**ST13P5 (Putative protein FAM10A5) in Homo sapiens [Q8NFI4]**

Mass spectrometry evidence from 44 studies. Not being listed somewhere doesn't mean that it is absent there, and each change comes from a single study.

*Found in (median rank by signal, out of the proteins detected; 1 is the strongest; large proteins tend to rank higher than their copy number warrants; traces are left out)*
- CaOV3 cells | #100 of 5000 (1 study)
- JHOC-5 cells | #120 of 5100 (1 study)
- IGROV1 cells | #150 of 5200 (1 study)
- brain organoids (Homo sapiens with Oropouche virus) | #160 of 5200 (1 study)
- aortic smooth muscle cells | #270 of 5300 (1 study)
- ES-2 cells | #270 of 4800 (1 study)
- KURAMOCHI cells | #280 of 5100 (1 study)
- OVSAHO cells | #300 of 5000 (1 study)
- NIH:OVCAR-3 cells | #380 of 4900 (1 study)
- dentate gyrus | #420 of 4900 (1 study)
- HFFF-TERT fibroblasts (Homo sapiens with Human betaherpesvirus 5) | #550 of 7800 (1 study)
- H460 cells | #530 of 6500 (1 study)
- chorionic villi | #290 of 1500 (1 study)
- Caki-1 cells | #390 of 2200 (1 study)
- skull | #600 of 5100 (1 study)
- SW480 and SW620 cells | #520 of 3700 (1 study)
- vertebra | #710 of 5700 (1 study)
- dermis | #280 of 810 (1 study)
- buccal epithelial cells | #210 of 440 (1 study)
- coronary artery | #300 of 880 (1 study)
- ACH-3P cells | #540 of 2600 (1 study)
- 786-O cells | #440 of 1600 (1 study)
- pelvis | #830 of 5400 (1 study)
- C-33 A cells | #450 of 1400 (1 study)
- articular cartilage | #300 of 630 (1 study)
- OCI cells | #720 of 2900 (1 study)
- glomerulus | #510 of 1400 (2 studies, 380 to 640)
- tubulointerstitium | #490 of 1300 (1 study)
- mobilized peripheral blood CD34+ cells | #1300 of 8300 (1 study)
- SiHa cells | #550 of 1400 (1 study)
- leukemic stem/progenitor cells | #1300 of 7800 (1 study)
- iPS cells | #910 of 3800 (2 studies, 850 to 980)
- craniopharyngioma | #930 of 3600 (1 study)
- spleen | #920 of 3200 (1 study)
- oocytes | #770 of 1900 (1 study)
- HFFF-TERT fibroblasts (Homo sapiens with human cytomegalovirus) | #1400 of 5800 (1 study)
- decidua | #870 of 1900 (1 study)
- skull bone marrow | #1300 of 4300 (1 study)
- fibroblasts (Homo sapiens with Human betaherpesvirus 5) | #1900 of 6900 (1 study)
- pelvis bone marrow | #1800 of 5500 (1 study)
- NCM460 cells | #890 of 1300 (1 study)
- gingiva | #1000 of 1400 (1 study)
- monocyte-derived macrophages | #1800 of 4100 (2 studies, 640 to 2900)
- vertebra bone marrow | #2300 of 5400 (1 study)
- RD cells (Homo sapiens with Enterovirus A71) | #1600 of 2600 (1 study)
- kidney | #2300 of 3900 (1 study)
- HFF cells infected with parasites (Toxoplasma gondii with Homo sapiens) | #2500 of 4000 (1 study)
- SH-SY5Y cells | #3900 of 5600 (2 studies, 1100 to 6700)

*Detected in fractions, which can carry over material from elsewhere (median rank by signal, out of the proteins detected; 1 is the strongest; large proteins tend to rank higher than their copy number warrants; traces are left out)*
- BLaER1 cells, chromatin | #130 of 4800 (1 study)
- Man-13 embryonic stem cells, culture medium | #210 of 2300 (1 study)
- K562 cells, lysosomal insoluble fraction | #300 of 3600 (1 study)
- MDA-MB-231 cells, extracellular vesicles | #370 of 2000 (1 study)
- hemodialysis filter membrane eluate, eluate | #270 of 1000 (1 study)
- K562 cells, lysosomes | #690 of 3700 (1 study)
- HEK293 cells, soluble fraction | #750 of 4300 (1 study)

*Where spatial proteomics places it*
- cytosol | U2OS cells

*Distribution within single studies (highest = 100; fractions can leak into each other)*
- CaOV3 cells 100, JHOC-5 cells 87, IGROV1 cells 72, SK-OV-3 cells 66, down to NIH:OVCAR-3 cells 33

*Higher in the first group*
- 24 h after induction vs uninduced, both DMSO vehicle — chromatin fraction of human BLaER1 cells — 1.6-fold (n=3)
- ATP6V1E1 knockdown vs non-targeting control — lysosomes isolated by Lyso-IP from human K562 CRISPRi cells (total lysosomal extract) — 1.7-fold (n=3)

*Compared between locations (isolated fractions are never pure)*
- KURAMOCHI vs NIHOVCAR3 cells — Homo sapiens — 1.5-fold higher (n=6)
- KURAMOCHI vs CAOV3 cells — Homo sapiens — 1.9-fold lower (n=6)